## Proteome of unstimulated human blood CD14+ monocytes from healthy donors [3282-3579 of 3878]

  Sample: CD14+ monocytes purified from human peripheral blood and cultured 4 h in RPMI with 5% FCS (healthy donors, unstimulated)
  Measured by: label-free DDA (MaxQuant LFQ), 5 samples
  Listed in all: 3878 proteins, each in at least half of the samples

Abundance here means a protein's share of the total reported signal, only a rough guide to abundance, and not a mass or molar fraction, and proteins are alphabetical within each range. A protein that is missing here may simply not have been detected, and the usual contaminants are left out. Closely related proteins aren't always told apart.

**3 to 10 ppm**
Symbol	Name
ABCD3	ATP-binding cassette sub-family D member 3
ABCF2	ATP-binding cassette sub-family F member 2
ABI3	ABI gene family member 3
ACOX3	Peroxisomal acyl-coenzyme A oxidase 3
ADO	2-aminoethanethiol dioxygenase
AKNA	Microtubule organization protein AKNA
ALDH7A1	Alpha-aminoadipic semialdehyde dehydrogenase
AP1G2	AP-1 complex subunit gamma-like 2
AP1S1	AP-1 complex subunit sigma-1A
APOBEC3A/APOBEC3B	DNA dC->dU-editing enzyme APOBEC-3A
ARNT	Aryl hydrocarbon receptor nuclear translocator
ATXN10	Ataxin-10
ATXN2	Ataxin-2
BORCS8	BLOC-1-related complex subunit 8
BPTF	Nucleosome-remodeling factor subunit BPTF
BRD7	Bromodomain-containing protein 7
BST2	Bone marrow stromal antigen 2
BTAF1	TATA-binding protein-associated factor 172
CAAP1	Caspase activity and apoptosis inhibitor 1
CARS2	Probable cysteine--tRNA ligase, mitochondrial
CBLL1	E3 ubiquitin-protein ligase Hakai
CDC73	Parafibromin
CENPC	Centromere protein C
CFD	Complement factor D
CIAO1	Probable cytosolic iron-sulfur protein assembly protein CIAO1
CIAO3	Cytosolic iron-sulfur assembly component 3
CLIP2	CAP-Gly domain-containing linker protein 2
CLPX	ATP-dependent clpX-like chaperone, mitochondrial
COG1	Conserved oligomeric Golgi complex subunit 1
COL1A1	Collagen alpha-1(I) chain
COMMD4	COMM domain-containing protein 4
COX20	Cytochrome c oxidase assembly protein COX20, mitochondrial
CPSF3	Cleavage and polyadenylation specificity factor subunit 3
CRELD2	Protein disulfide isomerase CRELD2
CTR9	RNA polymerase-associated protein CTR9 homolog
CUL4B	Cullin-4B
CUTC	Copper homeostasis protein cutC homolog
DAXX	Death domain-associated protein 6
DCP1A	mRNA-decapping enzyme 1A
DDX55	ATP-dependent RNA helicase DDX55
DENND1C	DENN domain-containing protein 1C
DPM3	Dolichol-phosphate mannosyltransferase subunit 3
DUS3L	tRNA-dihydrouridine(47) synthase [NAD(P)(+)]-like
ECSIT	Evolutionarily conserved signaling intermediate in Toll pathway, mitochondrial
EFR3A	Protein EFR3 homolog A
EHD3	EH domain-containing protein 3
ELP1	Elongator complex protein 1
EXOSC7	Exosome complex component RRP42
EXOSC8	Exosome complex component RRP43
FAAH	Fatty-acid amide hydrolase 1
FAM91A1	Protein FAM91A1
FGD4	FYVE, RhoGEF and PH domain-containing protein 4
FRYL	Protein furry homolog-like
GFER	FAD-linked sulfhydryl oxidase ALR
GLTP	Glycolipid transfer protein
GPD1L	Glycerol-3-phosphate dehydrogenase 1-like protein
GSK3B	Glycogen synthase kinase-3 beta
GTF3C4	General transcription factor 3C polypeptide 4
HDDC2	5'-deoxynucleotidase HDDC2
HECTD1	E3 ubiquitin-protein ligase HECTD1
HERC4	Probable E3 ubiquitin-protein ligase HERC4
HM13	Signal peptide peptidase
HMG20A	High mobility group protein 20A
HSD17B12	Very-long-chain 3-oxoacyl-CoA reductase
HSPA14	Heat shock 70 kDa protein 14
IFNGR1	Interferon gamma receptor 1
IL1B	Interleukin-1 beta
IPO7	Importin-7
ITPRIP	Inositol 1,4,5-trisphosphate receptor-interacting protein
JAK1	Tyrosine-protein kinase JAK1
JMJD6	Bifunctional arginine demethylase and lysyl-hydroxylase JMJD6
KCMF1	E3 ubiquitin-protein ligase KCMF1
LSM1	U6 snRNA-associated Sm-like protein LSm1
MAP3K5	Mitogen-activated protein kinase kinase kinase 5
MCM5	DNA replication licensing factor MCM5
MCU	Calcium uniporter protein, mitochondrial
MED20	Mediator of RNA polymerase II transcription subunit 20
MED4	Mediator of RNA polymerase II transcription subunit 4
MED8	Mediator of RNA polymerase II transcription subunit 8
MFN2	Mitofusin-2
MIEN1	Migration and invasion enhancer 1
MMAB	Corrinoid adenosyltransferase MMAB
MMRN1	Multimerin-1
MMUT	Methylmalonyl-CoA mutase, mitochondrial
MPHOSPH10	U3 small nucleolar ribonucleoprotein protein MPP10
MRPL10	Large ribosomal subunit protein uL10m
MRPL16	Large ribosomal subunit protein uL16m
MRPL41	Large ribosomal subunit protein mL41
MRPL42	Large ribosomal subunit protein mL42
MRPL52	Large ribosomal subunit protein mL52
MRPS21	Small ribosomal subunit protein bS21m
MTIF3	Translation initiation factor IF-3, mitochondrial
NEDD1	Protein NEDD1
NFKBIA	NF-kappa-B inhibitor alpha
NFYC	Nuclear transcription factor Y subunit gamma
NKAP	NF-kappa-B-activating protein
NLRX1	NLR family member X1
NMES1	Normal mucosa of esophagus-specific gene 1 protein
NMNAT1	Nicotinamide/nicotinic acid mononucleotide adenylyltransferase 1
NMRAL1	NmrA-like family domain-containing protein 1
NOC4L	Nucleolar complex protein 4 homolog
NUP160	Nuclear pore complex protein Nup160
NUP88	Nuclear pore complex protein Nup88
OTUD4	OTU domain-containing protein 4
OXSM	3-oxoacyl-[acyl-carrier-protein] synthase, mitochondrial
PANK2	Pantothenate kinase 2, mitochondrial
PCBD2	Pterin-4-alpha-carbinolamine dehydratase 2
PCM1	Pericentriolar material 1 protein
PDCL3	Phosducin-like protein 3
PDPK1/PDPK2P	3-phosphoinositide-dependent protein kinase 1
PDXP	Chronophin
PES1	Pescadillo homolog
PEX14	Peroxisomal membrane protein PEX14
PHRF1	PHD and RING finger domain-containing protein 1
PLXNC1	Plexin-C1
POGZ	Pogo transposable element with ZNF domain
POLR2J/POLR2J3/POLR2J2	DNA-directed RNA polymerase II subunit RPB11-a
PPP2R1B	Serine/threonine-protein phosphatase 2A 65 kDa regulatory subunit A beta isoform
PRKD2	Serine/threonine-protein kinase D2
PSAP	Prosaposin
RAB24	Ras-related protein Rab-24
RAB32	Ras-related protein Rab-32
RABGAP1L	Rab GTPase-activating protein 1-like
RABGGTB	Geranylgeranyl transferase type-2 subunit beta
RAPGEF1	Rap guanine nucleotide exchange factor 1
RBM26	RNA-binding protein 26
RBM5	RNA-binding protein 5
RDH14	Retinol dehydrogenase 14
RELA	Transcription factor p65
RFC3	Replication factor C subunit 3
RFC5	Replication factor C subunit 5
RING1	E3 ubiquitin-protein ligase RING1
RIPOR1	Rho family-interacting cell polarization regulator 1
RNF181	E3 ubiquitin-protein ligase RNF181
RRM2B	Ribonucleoside-diphosphate reductase subunit M2 B
SAMD9	Sterile alpha motif domain-containing protein 9
SCAF8	SR-related and CTD-associated factor 8
SDE2	Splicing regulator SDE2
SEC11A	Signal peptidase complex catalytic subunit SEC11A
SEC24A	Protein transport protein Sec24A
SIKE1	Suppressor of IKBKE 1
SIRPB1	Signal-regulatory protein beta-1
SIRPB2	Signal-regulatory protein beta-2
SKIC3	Superkiller complex protein 3
SLC38A10	Solute carrier family 38 member 10
SNIP1	Smad nuclear-interacting protein 1
SORL1	Sortilin-related receptor
SORT1	Sortilin
SPR	Sepiapterin reductase
SRCAP	Helicase SRCAP
STAG1	Cohesin subunit SA-1
STX16	Syntaxin-16
SUDS3	Sin3 histone deacetylase corepressor complex component SDS3
SYNJ2BP	Synaptojanin-2-binding protein
TAX1BP3	Tax1-binding protein 3
TCF25	Ribosome quality control complex subunit TCF25
TDRD7	Tudor domain-containing protein 7
TECPR1	Tectonin beta-propeller repeat-containing protein 1
TFIP11	Tuftelin-interacting protein 11
THUMPD3	tRNA (guanine(6)-N(2))-methyltransferase THUMP3
TIMM10B	Mitochondrial import inner membrane translocase subunit Tim10 B
TMED5	Transmembrane emp24 domain-containing protein 5
TMSB15B/TMSB15A	Thymosin beta-15B
TNFRSF8	Tumor necrosis factor receptor superfamily member 8
TP53I3	Quinone oxidoreductase PIG3
TPD52	Tumor protein D52
TRIM33	E3 ubiquitin-protein ligase TRIM33
TRIM4	E3 ubiquitin-protein ligase TRIM4
TSR1	Pre-rRNA-processing protein TSR1 homolog
UBAC2	Ubiquitin-associated domain-containing protein 2
UBE2Z	Ubiquitin-conjugating enzyme E2 Z
UBE3C	Ubiquitin-protein ligase E3C
UBQLN4	Ubiquilin-4
UGDH	UDP-glucose 6-dehydrogenase
UQCR10	Cytochrome b-c1 complex subunit 9
UTP3	Something about silencing protein 10
VPS29	Vacuolar protein sorting-associated protein 29
VPS33A	Vacuolar protein sorting-associated protein 33A
VPS37A	Vacuolar protein sorting-associated protein 37A

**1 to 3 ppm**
Gene name	Name
A0A0G2JMR0	
ABHD17B	Alpha/beta hydrolase domain-containing protein 17B
ACP3	Prostatic acid phosphatase
ACY1	Aminoacylase-1
AIDA	Axin interactor, dorsalization-associated protein
AMPD3	AMP deaminase 3
AP2A2	AP-2 complex subunit alpha-2
ARMC10	Armadillo repeat-containing protein 10
ATG9A	Autophagy-related protein 9A
ATP6AP2	Renin receptor
B3GAT3	Galactosylgalactosylxylosylprotein 3-beta-glucuronosyltransferase 3
BAZ1A	Bromodomain adjacent to zinc finger domain protein 1A
C17orf75	Protein Njmu-R1
C5orf24	UPF0461 protein C5orf24
CARD19	Caspase recruitment domain-containing protein 19
CETN2	Centrin-2
CIZ1	Cip1-interacting zinc finger protein
CMC1	COX assembly mitochondrial protein homolog
CNOT9	CCR4-NOT transcription complex subunit 9
COPS5	COP9 signalosome complex subunit 5
CPD	Carboxypeptidase D
CRTC2	CREB-regulated transcription coactivator 2
CTPS2	CTP synthase 2
CYP27A1	Sterol 26-hydroxylase, mitochondrial
DAPP1	Dual adapter for phosphotyrosine and 3-phosphotyrosine and 3-phosphoinositide
DBR1	Lariat debranching enzyme
DCTD	Deoxycytidylate deaminase
EIF2B2	Translation initiation factor eIF2B subunit beta
EIF4E3	Eukaryotic translation initiation factor 4E type 3
EPX	Eosinophil peroxidase
ERMP1	Endoplasmic reticulum metallopeptidase 1
EVI2A	Protein EVI2A
EXOC1	Exocyst complex component 1
EXOSC1	Exosome complex component CSL4
F8A1	40-kDa huntingtin-associated protein
FAM76B	Protein FAM76B
FASTKD5	FAST kinase domain-containing protein 5, mitochondrial
FKBP11	Peptidyl-prolyl cis-trans isomerase FKBP11
FOSL2	Fos-related antigen 2
FTO	Alpha-ketoglutarate-dependent dioxygenase FTO
GOLIM4	Golgi integral membrane protein 4
HSD17B11	Estradiol 17-beta-dehydrogenase 11
IFIT3	Interferon-induced protein with tetratricopeptide repeats 3
IKBIP	Inhibitor of nuclear factor kappa-B kinase-interacting protein
IL17RA	Interleukin-17 receptor A
INTS7	Integrator complex subunit 7
IRS2	Insulin receptor substrate 2
KIF1B	Kinesin-like protein KIF1B
KRT19	Keratin, type I cytoskeletal 19
KXD1	KxDL motif-containing protein 1
LIN7C	Protein lin-7 homolog C
LRMDA	Leucine-rich melanocyte differentiation-associated protein
MALT1	Mucosa-associated lymphoid tissue lymphoma translocation protein 1
METTL14	N(6)-adenosine-methyltransferase non-catalytic subunit METTL14
MIOS	GATOR2 complex protein MIOS
MROH1	Maestro heat-like repeat-containing protein family member 1
MRPL19	Large ribosomal subunit protein bL19m
MTF2	Metal-response element-binding transcription factor 2
MYL9	Myosin regulatory light polypeptide 9
MZT1	Mitotic-spindle organizing protein 1
NACC2	Nucleus accumbens-associated protein 2
NARS	
NDC1	Nucleoporin NDC1
NELFCD	Negative elongation factor C/D
NFE2	Transcription factor NF-E2 45 kDa subunit
NLRP1	NACHT, LRR and PYD domains-containing protein 1
NOP14	Nucleolar protein 14
NPL	N-acetylneuraminate lyase
NUB1	NEDD8 ultimate buster 1
ODF2	Outer dense fiber protein 2
PAIP1	Polyadenylate-binding protein-interacting protein 1
PECR	Peroxisomal trans-2-enoyl-CoA reductase
PHIP	PH-interacting protein
PIGBOS1	Protein PIGBOS1
PLCL2	Inactive phospholipase C-like protein 2
PLEKHO1	Pleckstrin homology domain-containing family O member 1
POU2F2	POU domain, class 2, transcription factor 2
PPIL2	RING-type E3 ubiquitin-protein ligase PPIL2
PPP1R3D	Protein phosphatase 1 regulatory subunit 3D
PUS1	Pseudouridylate synthase 1 homolog
RBBP9	Serine hydrolase RBBP9
RBM4B	RNA-binding protein 4B
RINL	Ras and Rab interactor-like protein
RIPK3	Receptor-interacting serine/threonine-protein kinase 3
RRS1	Ribosome biogenesis regulatory protein homolog
RSRC1	Serine/Arginine-related protein 53
SBF1	Myotubularin-related protein 5
SCOC	Short coiled-coil protein
SCYL2	SCY1-like protein 2
SEMA4A	Semaphorin-4A
SFXN5	Sideroflexin-5
SHOC2	Leucine-rich repeat protein SHOC-2
SIK3	Serine/threonine-protein kinase SIK3
SLC39A11	Zinc transporter ZIP11
SNF8	Vacuolar-sorting protein SNF8
SRPK1	SRSF protein kinase 1
STK11IP	Serine/threonine-protein kinase 11-interacting protein
SYF2	Pre-mRNA-splicing factor SYF2
TCF20	Transcription factor 20
TICAM2/TMED7	TIR domain-containing adapter molecule 2
TNRC6B	Trinucleotide repeat-containing gene 6B protein
TOR1A	Torsin-1A
TPCN1	Two pore channel protein 1
TRIM65	E3 ubiquitin-protein ligase TRIM65
TRMT6	tRNA (adenine(58)-N(1))-methyltransferase non-catalytic subunit TRM6
TSC1	Hamartin
UBASH3B	Ubiquitin-associated and SH3 domain-containing protein B
UBE2A	Ubiquitin-conjugating enzyme E2 A
UBE2Q1	Ubiquitin-conjugating enzyme E2 Q1
UNC119	Protein unc-119 homolog A
USP25	Ubiquitin carboxyl-terminal hydrolase 25
USP48	Ubiquitin carboxyl-terminal hydrolase 48
UTP14A	U3 small nucleolar RNA-associated protein 14 homolog A
VAMP4	Vesicle-associated membrane protein 4
VPS72	Vacuolar protein sorting-associated protein 72 homolog
WDR36	WD repeat-containing protein 36
YARS2	Tyrosine--tRNA ligase, mitochondrial
YIPF4	Protein YIPF4
ZNF622	Cytoplasmic 60S subunit biogenesis factor ZNF622